## PF3D7_0720200 (P53 and DNA damage-regulated protein 1), Plasmodium falciparum

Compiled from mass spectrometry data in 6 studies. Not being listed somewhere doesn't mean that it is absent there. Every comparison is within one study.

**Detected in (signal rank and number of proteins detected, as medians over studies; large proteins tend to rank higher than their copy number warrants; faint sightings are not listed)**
• stage V gametocytes; rank 1000 of 2300 (1 study)
• gametocytes; rank 1600 of 4700 (1 study)
• asexual blood stage (Plasmodium falciparum with Homo sapiens); rank 1800 of 5900 (1 study)
• cultured cells; rank 1700 of 3800 (2 studies, 1500 to 1800)
• cultured cells (Plasmodium falciparum with Homo sapiens); rank 1700 of 2600 (1 study)

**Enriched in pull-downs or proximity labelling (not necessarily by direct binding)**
• PfSAMS-GFP-BirA pull-down vs wild-type NF54 control pull-down [streptavidin pull-downs from schizont-stage Plasmodium falciparum NF54 parasites cultured in human erythrocytes]: quantified only in PfSAMS BioID (n=3)